# Gltp (Glycolipid transfer protein) in Mus musculus (entries 1 to 179 of 359)

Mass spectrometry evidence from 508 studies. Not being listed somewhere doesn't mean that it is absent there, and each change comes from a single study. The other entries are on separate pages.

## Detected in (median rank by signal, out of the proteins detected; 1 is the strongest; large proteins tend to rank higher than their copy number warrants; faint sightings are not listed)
• corpus callosum | rank 440 of 5100 (2 studies, 170 to 710)
• spinal cord | rank 370 of 3300 (5 studies, 110 to 1700)
• alveolar macrophages | rank 440 of 4000 (1 study)
• paw skin | rank 640 of 6900 (2 studies, 540 to 730)
• preosteoclasts | rank 580 of 5600 (1 study)
• ventral tegmental area | rank 480 of 3200 (1 study)
• Hoxb8-derived macrophages | rank 600 of 5100 (2 studies, 520 to 680)
• bone marrow-derived macrophages (Mus musculus with Mycobacterium avium) | rank 400 of 2100 (1 study)
• midbrain | rank 620 of 5100 (1 study)
• peritoneal macrophages | rank 720 of 6800 (1 study)
• cultured microglia | rank 740 of 7000 (1 study)
• ventral mesencephalon | rank 380 of 1500 (1 study)
• saliva | rank 520 of 2700 (1 study)
• brain endothelial cells | rank 640 of 3700 (6 studies, 490 to 1500)
• microglia | rank 850 of 6000 (9 studies, middle half 650 to 900)
• striatum | rank 790 of 4900 (10 studies, middle half 610 to 960)
• splenic red pulp macrophages | rank 920 of 6400 (1 study)
• spinal cord macrophages | rank 1100 of 8400 (1 study)
• peritoneal mast cells | rank 810 of 4700 (1 study)
• frontal cortex | rank 890 of 5400 (2 studies, 840 to 930)
• tear fluid | rank 450 of 1300 (2 studies, 380 to 530)
• fetal liver HSPCs | rank 810 of 3800 (1 study)
• thalamus | rank 980 of 5200 (2 studies, 470 to 1500)
• thymus | rank 1200 of 7800 (3 studies, 1200 to 1300)
• oocytes and preimplantation embryos | rank 710 of 2600 (1 study)
• caudate putamen | rank 530 of 1500 (1 study)
• inhibitory forebrain neurons | rank 880 of 3800 (1 study)
• medial forebrain bundle | rank 560 of 1500 (1 study)
• forebrain | rank 1000 of 4700 (2 studies, 780 to 1200)
• MutuDC cells | rank 1200 of 6400 (1 study)
• bone marrow neutrophils | rank 890 of 3400 (1 study)
• peripheral nerve | rank 820 of 2900 (1 study)
• gonadal white adipocytes | rank 1400 of 7600 (1 study)
• peritoneal exudate cells | rank 1100 of 4700 (1 study)
• subcutaneous adipose tissue | rank 1200 of 6200 (2 studies, 700 to 1800)
• cerebellum | rank 950 of 3600 (11 studies, middle half 550 to 1400)
• hypothalamus | rank 1000 of 3900 (9 studies, middle half 660 to 1700)
• CD4+ T cells | rank 1200 of 6100 (9 studies, middle half 1000 to 1800)
• forepaw | rank 940 of 3500 (1 study)
• visceral adipose tissue | rank 1300 of 6300 (2 studies, 500 to 2100)
• marginal zone B cells | rank 1100 of 4900 (1 study)
• splenic marginal zone B cells | rank 1200 of 4900 (1 study)
• back skin | rank 990 of 3600 (1 study)
• bone marrow-derived macrophages | rank 1200 of 5100 (11 studies, middle half 740 to 1600)
• stomach | rank 1500 of 7700 (3 studies, 1200 to 2400)
• brain | rank 1200 of 5000 (41 studies, middle half 870 to 1600)
• splenic CD4+ T cells | rank 700 of 1700 (1 study)
• macrophages | rank 1300 of 5500 (2 studies, 570 to 2100)
• pancreas | rank 1600 of 7400 (2 studies, 960 to 2100)
• sciatic nerve | rank 1300 of 5500 (6 studies, 520 to 2100)
• skin | rank 1400 of 5500 (2 studies, 1000 to 1700)
• hippocampus | rank 1200 of 4300 (40 studies, middle half 860 to 1800)
• T cells | rank 1300 of 5100 (4 studies, 730 to 2200)
• calvarial osteoblasts | rank 1300 of 4800 (1 study)
• cortex | rank 1200 of 4200 (3 studies, 350 to 1600)
• spleen | rank 1500 of 6300 (12 studies, middle half 1100 to 1900)
• liver-recruited macrophages | rank 1300 of 4600 (1 study)
• olfactory bulb | rank 1300 of 4800 (2 studies, 790 to 1900)
• naive CD4+ T cells | rank 950 of 2300 (2 studies, 940 to 960)
• nucleus accumbens | rank 880 of 1900 (3 studies, 750 to 3500)
• spleen T cells | rank 1200 of 3300 (1 study)
• bone marrow | rank 1800 of 7600 (2 studies, 1600 to 2000)
• cortical GFP-negative cells | rank 1300 of 3900 (2 studies, 890 to 1700)
• cerebral cortex | rank 1500 of 5000 (13 studies, middle half 1200 to 1800)
• forearm bone | rank 1700 of 6400 (1 study)
• colon | rank 1700 of 6100 (6 studies, 1200 to 2800)
• Purkinje cells | rank 1100 of 2600 (1 study)
• synovial fluid cells | rank 1200 of 3100 (1 study)
• bone marrow monocytes | rank 1400 of 4100 (1 study)
• prefrontal cortex | rank 1700 of 5600 (4 studies, 1500 to 2200)
• BV-2 cells | rank 1800 of 6100 (4 studies, 1600 to 2300)
• pelvis | rank 1800 of 6100 (1 study)
• astrocytes | rank 1900 of 6800 (2 studies, 310 to 3600)
• spermatogonia | rank 2000 of 7300 (1 study)
• neuroblastoma tumor | rank 2100 of 8200 (2 studies, 1800 to 2500)
• pancreatic cancer organoids | rank 1700 of 5100 (1 study)
• soleus muscle | rank 1600 of 4700 (2 studies, 1000 to 2200)
• AML12 cells | rank 1500 of 4100 (3 studies, 1200 to 2800)
• B cells | rank 1800 of 6000 (3 studies, 870 to 2300)
• N9 microglia | rank 1900 of 6300 (1 study)
• 2-cell embryo | rank 910 of 1500 (1 study)
• GT1-7 cells | rank 1500 of 3700 (1 study)
• femur | rank 1900 of 6200 (1 study)
• cortical cultures (Mus musculus with Human alphaherpesvirus 1) | rank 1600 of 4100 (1 study)
• dorsal root ganglion | rank 2200 of 7900 (3 studies, 1900 to 2300)
• cortical cultures | rank 1600 of 4200 (1 study)
• lymph node T cells | rank 2100 of 7000 (1 study)
• reticulocytes | rank 1100 of 2000 (1 study)
• large intestine | rank 2100 of 7300 (1 study)
• γδT17 cells | rank 1900 of 6100 (1 study)
• spleen B cells | rank 1900 of 5900 (2 studies, 1600 to 2200)
• bone marrow-derived dendritic cells | rank 1300 of 2900 (2 studies, 970 to 1700)
• bone marrow inflammatory monocytes | rank 2100 of 6700 (1 study)
• 1-cell embryo | rank 1000 of 1500 (1 study)
• lens fiber cells | rank 1200 of 2300 (1 study)
• intestine | rank 2200 of 7600 (3 studies, 1600 to 2800)
• natural killer cells | rank 1700 of 4600 (2 studies, 1700 to 1800)
• Hepa 1-6 cells | rank 2300 of 7800 (1 study)
• activated T cells | rank 1200 of 2300 (1 study)
• lung | rank 1900 of 5400 (18 studies, middle half 1300 to 2600)
• ear dermis | rank 1200 of 2000 (1 study)
• cecum | rank 1700 of 4200 (1 study)
• calvaria | rank 1800 of 4600 (1 study)
• colon epithelial cells | rank 2000 of 5800 (4 studies, 1600 to 2300)
• epididymal white adipose tissue | rank 2000 of 5500 (4 studies, 1000 to 2100)
• circle of Willis | rank 1700 of 4000 (1 study)
• Hoxb8-derived neutrophils | rank 1700 of 3900 (1 study)
• cytotoxic T cells | rank 2300 of 6600 (5 studies, 1200 to 2300)
• oocytes | rank 1900 of 4700 (2 studies, 1800 to 2000)
• back skin dermis | rank 1200 of 1900 (1 study)
• proximal colon | rank 2200 of 5900 (1 study)
• ML-1 cells | rank 2400 of 7000 (1 study)
• subcutaneous white adipose tissue | rank 2200 of 6100 (3 studies, 2100 to 2200)
• left atrium | rank 2000 of 5300 (2 studies, 1700 to 2400)
• pericytes | rank 2000 of 5000 (1 study)
• submandibular gland | rank 1800 of 3900 (1 study)
• urine | rank 1300 of 2000 (1 study)
• CD8+ T cells | rank 2400 of 6800 (10 studies, middle half 1600 to 3100)
• pancreatic ductal adenocarcinoma xenograft (Homo sapiens with Mus musculus) | rank 1500 of 2800 (1 study)
• gonadal adipose tissue | rank 2300 of 6400 (1 study)
• T-cell blasts | rank 1900 of 4100 (1 study)
• ileum | rank 2300 of 6100 (1 study)
• liver sinusoidal endothelial cells | rank 2400 of 6500 (1 study)
• kidney abscess (Mus musculus with Staphylococcus aureus) | rank 1400 of 2100 (1 study)
• distal colon | rank 2300 of 6000 (1 study)
• sublingual gland | rank 1900 of 3900 (1 study)
• abscess interface (Mus musculus with Staphylococcus aureus) | rank 1400 of 2200 (1 study)
• right atrium | rank 2200 of 5500 (2 studies, 1900 to 2500)
• bone marrow pro/pre-B cells | rank 1900 of 4200 (1 study)
• small intestine | rank 2400 of 6000 (2 studies, 1600 to 3200)
• Hoxb8 progenitor cells | rank 2100 of 4800 (1 study)
• late 2-cell embryo | rank 2300 of 5200 (2 studies, 1600 to 2900)
• immortalized bone marrow-derived macrophages | rank 2100 of 4400 (5 studies, 1300 to 3600)
• osteoclasts | rank 1800 of 3400 (1 study)
• colon epithelium (Mus musculus with Citrobacter rodentium) | rank 2500 of 6300 (1 study)
• NIH-3T3 cells | rank 2300 of 5300 (6 studies, 1900 to 4300)
• full-grown oocytes | rank 2000 of 3800 (2 studies, 1800 to 2100)
• IMG microglial cells | rank 2800 of 7700 (2 studies, 830 to 4700)
• activated B cells | rank 2800 of 7800 (2 studies)
• Th2 cells | rank 2700 of 7200 (2 studies, 2500 to 2800)
• spermatocytes | rank 2700 of 7000 (1 study)
• pancreatic cancer cells | rank 2700 of 7100 (1 study)
• immortalized macrophages | rank 2300 of 4900 (1 study)
• morula | rank 2100 of 4300 (2 studies, 1200 to 3000)
• MII oocytes | rank 2400 of 5200 (2 studies, 1700 to 3100)
• B16 cells | rank 2500 of 5600 (1 study)
• nucleus pulposus | rank 2100 of 4300 (1 study)
• mammary tumor cells | rank 1700 of 2700 (1 study)
• jejunum | rank 2900 of 7600 (2 studies, 2600 to 3200)
• 4-cell embryo | rank 1900 of 3300 (2 studies, 950 to 2900)
• RAW264.7 cells | rank 2400 of 5300 (3 studies, 1700 to 3600)
• pancreatic islets | rank 2600 of 5900 (5 studies, 760 to 3900)
• kidney | rank 2500 of 5800 (20 studies, middle half 1900 to 2900)
• AML cells | rank 2500 of 5600 (1 study)
• preMegE bone marrow progenitors | rank 2200 of 4200 (1 study)
• cardiac outflow tract | rank 2700 of 6200 (1 study)
• lung neutrophils | rank 2100 of 4000 (2 studies, 1600 to 2700)
• lung tumor | rank 2400 of 5000 (2 studies, 2300 to 2500)
• bEnd.3 cells | rank 2500 of 5300 (2 studies, 2100 to 2900)
• blood progenitor cells | rank 3100 of 8300 (1 study)
• small intestine epithelium | rank 2300 of 4200 (2 studies, 1900 to 2700)
• glomeruli | rank 3400 of 9700 (1 study)
• embryo head | rank 3000 of 7400 (1 study)
• BMA3.1A7 cells | rank 2600 of 5500 (1 study)
• brown adipose tissue | rank 2700 of 6000 (4 studies, 1900 to 3300)
• neural stem cells | rank 2800 of 6000 (2 studies, 2100 to 3400)
• right ventricle | rank 2500 of 4900 (1 study)
• late 1-cell embryo | rank 2600 of 5200 (2 studies, 1700 to 3500)
• preCFU-E bone marrow progenitors | rank 2400 of 4400 (1 study)
• cortical thymic epithelial cells | rank 2000 of 2900 (1 study)
• 8-cell embryo | rank 2300 of 3900 (2 studies, 1600 to 2900)
• retina | rank 3200 of 7700 (1 study)
• prostate | rank 2000 of 3100 (2 studies, 2000 to 2100)
• adipose tissue | rank 3000 of 6500 (1 study)
• primary myoblasts | rank 2900 of 6000 (1 study)
• skeletal muscle | rank 3200 of 7500 (2 studies, 2700 to 3800)
• mini-oocytes | rank 2900 of 6000 (1 study)
• kidney tubules | rank 3000 of 6100 (2 studies, 2600 to 3400)
• gastruloids | rank 2700 of 5000 (1 study)